== Cerebellum proteome of 2.5-month-old APP/PS1 transgenic mice compared with wild-type mice ==

APP/PS1 mice carry transgenes for mutant human amyloid precursor protein (APP) and presenilin 1, a component of the gamma-secretase that cuts APP, and they accumulate amyloid-β in the brain. Here the cerebellum, a region relatively spared in Alzheimer's disease, was dissected from young transgenic and wild-type mice at 2.5 months, an early stage of pathology. Proteins were compared between the two genotypes with isobaric-tag labelling.

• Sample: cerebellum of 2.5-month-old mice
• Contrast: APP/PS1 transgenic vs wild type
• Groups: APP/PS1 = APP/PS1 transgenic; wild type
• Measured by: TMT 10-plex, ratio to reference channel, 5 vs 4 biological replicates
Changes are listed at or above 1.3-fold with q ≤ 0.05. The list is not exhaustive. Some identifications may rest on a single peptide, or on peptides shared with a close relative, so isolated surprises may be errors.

Of 4884 proteins compared, 3 were higher and 1 lower in “APP/PS1” than in “wild type”.

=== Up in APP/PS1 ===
• Dbr1 Lariat debranching enzyme  2×, 5/5 agree
• Mt2 Metallothionein-2  1.5×, 5/5 agree
• Pml Protein PML  1.5×, 5/5 agree

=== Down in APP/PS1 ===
• Pgam5 Serine/threonine-protein phosphatase PGAM5, mitochondrial  1.3×, 5/5 agree

Very few proteins differ between genotypes in this less vulnerable region, in line with limited early impact on the cerebellum. Metallothionein-2, a metal-binding protein induced by oxidative and inflammatory stress, is among those higher in the transgenic mice.